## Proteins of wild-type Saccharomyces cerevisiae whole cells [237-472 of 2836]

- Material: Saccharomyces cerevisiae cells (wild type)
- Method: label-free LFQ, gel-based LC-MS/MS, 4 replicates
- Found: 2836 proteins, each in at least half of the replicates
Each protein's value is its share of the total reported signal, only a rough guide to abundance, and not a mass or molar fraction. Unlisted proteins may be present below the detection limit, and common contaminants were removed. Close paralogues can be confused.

- GUK1 Guanylate kinase	900 ppm
- GCD11 Eukaryotic translation initiation factor 2 subunit gamma	890 ppm
- ADH3 Alcohol dehydrogenase 3, mitochondrial	880 ppm
- IDP1 Isocitrate dehydrogenase [NADP], mitochondrial	880 ppm
- CCT3 T-complex protein 1 subunit gamma	880 ppm
- GPD1 Glycerol-3-phosphate dehydrogenase [NAD(+)] 1	870 ppm
- SEC53 Phosphomannomutase	860 ppm
- YPR043W RPL43A SGDID:S000006247, Chr XVI from 654166-654167,654571-654847, Genome Release 64-2-1, Verified ORF, Ribosomal 60S subunit protein L43A	850 ppm
- PDI1 Protein disulfide-isomerase	850 ppm
- PHO88 SRP-independent targeting protein 3	840 ppm
- ARO2 Chorismate synthase ARO2	840 ppm
- ILV2 Acetolactate synthase catalytic subunit, mitochondrial	840 ppm
- LPD1 Dihydrolipoyl dehydrogenase, mitochondrial	840 ppm
- YOR182C	830 ppm
- SAC6 Fimbrin	820 ppm
- DYS1 Deoxyhypusine synthase	820 ppm
- HHF1 Histone H4	800 ppm
- ACS2 Acetyl-coenzyme A synthetase 2	800 ppm
- GLN1 Glutamine synthetase	790 ppm
- CPR6 Peptidyl-prolyl cis-trans isomerase CPR6	790 ppm
- PDA1 Pyruvate dehydrogenase E1 component subunit alpha, mitochondrial	790 ppm
- ABP1 Actin-binding protein	780 ppm
- SPE3 Spermidine synthase SPE3	780 ppm
- SEC31 Protein transport protein SEC31	780 ppm
- FAA1 Long-chain-fatty-acid--CoA ligase 1	780 ppm
- RPS0B Small ribosomal subunit protein uS2B	770 ppm
- PRE2 Proteasome subunit beta type-5	760 ppm
- NOP56 Nucleolar protein 56	760 ppm
- RPN1 26S proteasome regulatory subunit RPN1	760 ppm
- URA4 Dihydroorotase	760 ppm
- CCT4 T-complex protein 1 subunit delta	750 ppm
- RPN2 26S proteasome regulatory subunit RPN2	750 ppm
- HIS1 ATP phosphoribosyltransferase	750 ppm
- TRX2 Thioredoxin-2	740 ppm
- DLD3 D-2-hydroxyglutarate--pyruvate transhydrogenase DLD3	740 ppm
- SER1 Phosphoserine aminotransferase	730 ppm
- HTA1/HTA2 Histone H2A.1	730 ppm
- LSP1 Sphingolipid long chain base-responsive protein LSP1	720 ppm
- SEC14 SEC14 cytosolic factor	720 ppm
- RTN1 Reticulon-like protein 1	720 ppm
- VMA13 V-type proton ATPase subunit H	720 ppm
- TDH2 Glyceraldehyde-3-phosphate dehydrogenase 2	720 ppm
- RNR1 Ribonucleoside-diphosphate reductase large chain 1	720 ppm
- PRT1 Eukaryotic translation initiation factor 3 subunit B	710 ppm
- CCT8 T-complex protein 1 subunit theta	700 ppm
- KES1 Oxysterol-binding protein homolog 4	700 ppm
- TIF5 Eukaryotic translation initiation factor 5	700 ppm
- SUI2 Eukaryotic translation initiation factor 2 subunit alpha	690 ppm
- NEW1 [NU+] prion formation protein 1	690 ppm
- RPL37A Large ribosomal subunit protein eL37A	690 ppm
- APE3 Aminopeptidase Y	690 ppm
- XRN1 5'-3' exoribonuclease 1	680 ppm
- CDC33 Eukaryotic translation initiation factor 4E	680 ppm
- TOM70 Mitochondrial import receptor subunit TOM70	680 ppm
- YNL247W Cysteine--tRNA ligase	670 ppm
- RPS10A/RPS10B Small ribosomal subunit protein eS10A	670 ppm
- PET9 ADP,ATP carrier protein 2	670 ppm
- TIF4631 Eukaryotic initiation factor 4F subunit p150	670 ppm
- RPS29B Small ribosomal subunit protein uS14B	670 ppm
- YRA1 RNA annealing protein YRA1	660 ppm
- APA1 Protein APA1	660 ppm
- COP1 Coatomer subunit alpha	650 ppm
- NCL1 Multisite-specific tRNA:(cytosine-C(5))-methyltransferase	650 ppm
- HSP82 ATP-dependent molecular chaperone HSP82	650 ppm
- RRP5 rRNA biogenesis protein RRP5	640 ppm
- RPO21 DNA-directed RNA polymerase II subunit RPB1	640 ppm
- WRS1 Tryptophan--tRNA ligase, cytoplasmic	630 ppm
- ALD4 Potassium-activated aldehyde dehydrogenase, mitochondrial	630 ppm
- YDJ1 Mitochondrial protein import protein MAS5	630 ppm
- RPL6A Large ribosomal subunit protein eL6A	630 ppm
- PEP4 Saccharopepsin	620 ppm
- ALD5 Aldehyde dehydrogenase 5, mitochondrial	620 ppm
- MIS1 C-1-tetrahydrofolate synthase, mitochondrial	620 ppm
- YMR099C Glucose-6-phosphate 1-epimerase	610 ppm
- DAK1 Dihydroxyacetone kinase 1	610 ppm
- YRB1 Ran-specific GTPase-activating protein 1	610 ppm
- SRV2 Adenylyl cyclase-associated protein	610 ppm
- SUP45 Eukaryotic peptide chain release factor subunit 1	600 ppm
- GVP36 Protein GVP36	600 ppm
- RPP2A Large ribosomal subunit protein P2A	600 ppm
- RLI1 Translation initiation factor RLI1	590 ppm
- BMH2 Protein BMH2	590 ppm
- LYS20 Homocitrate synthase, cytosolic isozyme	590 ppm
- PRO3 Pyrroline-5-carboxylate reductase	580 ppm
- FPR1 FK506-binding protein 1	580 ppm
- URA5 Orotate phosphoribosyltransferase 1	570 ppm
- LEU4 2-isopropylmalate synthase	570 ppm
- NOG1 Nucleolar GTP-binding protein 1	570 ppm
- CCT6 T-complex protein 1 subunit zeta	560 ppm
- PIL1 Sphingolipid long chain base-responsive protein PIL1	560 ppm
- VTC1 Vacuolar transporter chaperone complex subunit 1	550 ppm
- PRO2 Gamma-glutamyl phosphate reductase	550 ppm
- CRM1 Exportin-1	550 ppm
- TRP2 Anthranilate synthase component 1	540 ppm
- TIF34 Eukaryotic translation initiation factor 3 subunit I	540 ppm
- NIP1 Eukaryotic translation initiation factor 3 subunit C	530 ppm
- GLY1 Low specificity L-threonine aldolase	530 ppm
- CCT5 T-complex protein 1 subunit epsilon	530 ppm
- EGD1 Nascent polypeptide-associated complex subunit beta-1	530 ppm
- HTS1 Histidine--tRNA ligase, mitochondrial	520 ppm
- PDB1 Pyruvate dehydrogenase E1 component subunit beta, mitochondrial	520 ppm
- RPA135 DNA-directed RNA polymerase I subunit RPA135	520 ppm
- DBP2 ATP-dependent RNA helicase DBP2	520 ppm
- SEC27 Coatomer subunit beta'	520 ppm
- RNR2 Ribonucleoside-diphosphate reductase small chain 1	510 ppm
- RPT4 26S proteasome subunit RPT4	510 ppm
- IDH2 Isocitrate dehydrogenase [NAD] subunit 2, mitochondrial	500 ppm
- ADH6 NADP-dependent alcohol dehydrogenase 6	500 ppm
- CDS1 Phosphatidate cytidylyltransferase	490 ppm
- NPT1 Nicotinate phosphoribosyltransferase	490 ppm
- RLP7 Ribosome biogenesis protein RLP7	490 ppm
- CCT7 T-complex protein 1 subunit eta	480 ppm
- SIS1 Protein SIS1	480 ppm
- EGD2 Nascent polypeptide-associated complex subunit alpha	480 ppm
- QRI1 UDP-N-acetylglucosamine pyrophosphorylase	480 ppm
- YNR021W UPF0674 endoplasmic reticulum membrane protein YNR021W	470 ppm
- RPP2B Large ribosomal subunit protein P2B	470 ppm
- CCT2 T-complex protein 1 subunit beta	470 ppm
- CAM1 Elongation factor 1-gamma 1	470 ppm
- KGD1 2-oxoglutarate dehydrogenase, mitochondrial	470 ppm
- RNA1 Ran GTPase-activating protein 1	460 ppm
- MAP1 Methionine aminopeptidase 1	460 ppm
- MRH1 Protein MRH1	460 ppm
- CPA2 Carbamoyl phosphate synthase arginine-specific large chain	450 ppm
- SPF1 Endoplasmic reticulum transmembrane helix translocase	450 ppm
- PGM2 Phosphoglucomutase 2	450 ppm
- ADE2 Phosphoribosylaminoimidazole carboxylase	450 ppm
- ZWF1 Glucose-6-phosphate 1-dehydrogenase	440 ppm
- QCR2 Cytochrome b-c1 complex subunit 2, mitochondrial	440 ppm
- MCX1 ATP-dependent clpX-like chaperone, mitochondrial	440 ppm
- YDL124W NADPH-dependent alpha-keto amide reductase	430 ppm
- FUN12 Eukaryotic translation initiation factor 5B	430 ppm
- GFA1 Glutamine--fructose-6-phosphate aminotransferase [isomerizing]	430 ppm
- MDN1 Midasin	430 ppm
- HCR1 Eukaryotic translation initiation factor 3 subunit J	430 ppm
- TCP1 T-complex protein 1 subunit alpha	430 ppm
- VMA5 V-type proton ATPase subunit C	430 ppm
- ADE16 Bifunctional purine biosynthesis protein ADE16	430 ppm
- TPS2 Trehalose-phosphatase	420 ppm
- CIT1 Citrate synthase, mitochondrial	420 ppm
- GLK1 Glucokinase-1	420 ppm
- SRP1 Importin subunit alpha	420 ppm
- VTC2 Vacuolar transporter chaperone complex subunit 2	420 ppm
- GRE3 NADPH-dependent aldose reductase GRE3	420 ppm
- GET3 ATPase GET3	410 ppm
- TUB1 Tubulin alpha-1 chain	410 ppm
- PDX3 Pyridoxamine 5'-phosphate oxidase	410 ppm
- FRD1 Fumarate reductase 1	410 ppm
- RPT6 26S proteasome regulatory subunit 8 homolog	410 ppm
- PRS3 Ribose-phosphate pyrophosphokinase 3	400 ppm
- SFA1 S-(hydroxymethyl)glutathione dehydrogenase	400 ppm
- GLR1 Glutathione reductase	400 ppm
- SPT16 FACT complex subunit SPT16	400 ppm
- FUR1 Uracil phosphoribosyltransferase	400 ppm
- FUM1 Fumarate hydratase, mitochondrial	400 ppm
- TRX1 Thioredoxin-1	390 ppm
- RPP1A Large ribosomal subunit protein P1A	390 ppm
- RPN6 26S proteasome regulatory subunit RPN6	390 ppm
- ADE4 Amidophosphoribosyltransferase	390 ppm
- HIS7 Imidazole glycerol phosphate synthase hisHF	390 ppm
- RPN5 26S proteasome regulatory subunit RPN5	390 ppm
- YPR1 Aldehyde reductase YPR1	390 ppm
- RPS19B Small ribosomal subunit protein eS19B	390 ppm
- SEC24 Protein transport protein SEC24	380 ppm
- GDI1 Rab GDP-dissociation inhibitor	380 ppm
- DHH1 ATP-dependent RNA helicase DHH1	380 ppm
- MIR1 Mitochondrial phosphate carrier protein	380 ppm
- RPT5 26S proteasome regulatory subunit 6A	370 ppm
- MVD1 Diphosphomevalonate decarboxylase	370 ppm
- FAA4 Long-chain-fatty-acid--CoA ligase 4	370 ppm
- MDH1 Malate dehydrogenase, mitochondrial	370 ppm
- RPB2 DNA-directed RNA polymerase II subunit RPB2	370 ppm
- PAA1 Polyamine N-acetyltransferase 1	370 ppm
- NSP1 Nucleoporin NSP1	370 ppm
- TIF3 Eukaryotic translation initiation factor 4B	370 ppm
- GCN20 Protein GCN20	360 ppm
- EDE1 EH domain-containing and endocytosis protein 1	360 ppm
- HHT1 Histone H3	360 ppm
- ARO3 Phospho-2-dehydro-3-deoxyheptonate aldolase, phenylalanine-inhibited	360 ppm
- HRI1 Protein HRI1	350 ppm
- IDH1 Isocitrate dehydrogenase [NAD] subunit 1, mitochondrial	350 ppm
- HNT1 Adenosine 5'-monophosphoramidase HNT1	350 ppm
- NOP58 Nucleolar protein 58	350 ppm
- SEC26 Coatomer subunit beta	350 ppm
- POL30 Proliferating cell nuclear antigen	350 ppm
- LYS9 Saccharopine dehydrogenase [NADP(+), L-glutamate-forming]	350 ppm
- CAR1 Arginase	350 ppm
- YOP1 Protein YOP1	350 ppm
- LYS2 L-2-aminoadipate reductase	350 ppm
- MAE1 NAD-dependent malic enzyme, mitochondrial	340 ppm
- YMR315W Uncharacterized protein YMR315W	340 ppm
- PEP1 Vacuolar protein sorting/targeting protein VPS10	340 ppm
- YLR179C Uncharacterized protein YLR179C	340 ppm
- LAP3 Cysteine proteinase 1, mitochondrial	340 ppm
- PEX25 Peroxisomal membrane protein PEX25	340 ppm
- SAM2 S-adenosylmethionine synthase 2	340 ppm
- NUP2 Nucleoporin NUP2	330 ppm
- ERG9 Squalene synthase ERG9	330 ppm
- SAR1 Small COPII coat GTPase SAR1	330 ppm
- TUF1 Elongation factor Tu, mitochondrial	330 ppm
- GAS1 1,3-beta-glucanosyltransferase GAS1	330 ppm
- ARP3 Actin-related protein 3	330 ppm
- ERG11 Lanosterol 14-alpha demethylase CYP51	330 ppm
- GCV2 Glycine dehydrogenase (decarboxylating), mitochondrial	330 ppm
- RVB1 RuvB-like protein 1	330 ppm
- DPM1 Dolichol-phosphate mannosyltransferase	330 ppm
- RIB4 6,7-dimethyl-8-ribityllumazine synthase	320 ppm
- PGM1 Phosphoglucomutase 1	320 ppm
- RPT2 26S proteasome regulatory subunit 4 homolog	320 ppm
- TRP3 Multifunctional tryptophan biosynthesis protein	320 ppm
- TUB2 Tubulin beta chain	320 ppm
- SEC18 Vesicular-fusion protein SEC18	320 ppm
- RPN9 26S proteasome regulatory subunit RPN9	320 ppm
- SOD2 Superoxide dismutase [Mn], mitochondrial	310 ppm
- LSC1 Succinate--CoA ligase [ADP-forming] subunit alpha, mitochondrial	310 ppm
- SEC23 Protein transport protein SEC23	310 ppm
- FKS1 1,3-beta-glucan synthase component FKS1	310 ppm
- CDC37 Hsp90 co-chaperone Cdc37	310 ppm
- APT1 Adenine phosphoribosyltransferase 1	310 ppm
- UBC4 Ubiquitin-conjugating enzyme E2 4	300 ppm
- SEC21 Coatomer subunit gamma	300 ppm
- AAP1 Alanine/arginine aminopeptidase	300 ppm
- LYS12 Homoisocitrate dehydrogenase, mitochondrial	300 ppm
- ARX1 Probable metalloprotease ARX1	300 ppm
- AIP1 Actin-interacting protein 1	300 ppm
- SEC63 Protein translocation protein SEC63	300 ppm
- SBP1 Single-stranded nucleic acid-binding protein	290 ppm
- PRE6 Proteasome subunit alpha type-4	290 ppm
- SNU13 13 kDa ribonucleoprotein-associated protein	290 ppm
- ILV1 Threonine dehydratase, mitochondrial	290 ppm
- LIA1 Deoxyhypusine hydroxylase	290 ppm
- TCB3 Tricalbin-3	290 ppm
- RKI1 Ribose-5-phosphate isomerase	290 ppm
- MCK1 Protein kinase MCK1	290 ppm
- GPX2 Glutathione peroxidase-like peroxiredoxin 2	290 ppm
- NUG1 Nuclear GTP-binding protein NUG1	290 ppm